rplO (Large ribosomal subunit protein uL15) in Klebsiella pneumoniae

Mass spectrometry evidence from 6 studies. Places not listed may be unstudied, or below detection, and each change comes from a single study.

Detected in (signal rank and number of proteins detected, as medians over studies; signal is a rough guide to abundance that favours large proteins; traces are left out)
cultured cells	rank 61 of 1700 (5 studies, 30 to 330)
macrophages (Mus musculus with Klebsiella pneumoniae)	rank 3100 of 6400 (1 study)
macrophages (Mus musculus with Cryptococcus neoformans with Klebsiella pneumoniae)	rank 3500 of 5800 (1 study)

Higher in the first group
cultured Klebsiella pneumoniae multi-drug resistant clinical isolate KC32 cells grown in LB broth; lyophilized vs flash-frozen cell pellets before bead-beating: 3.4× (n=5)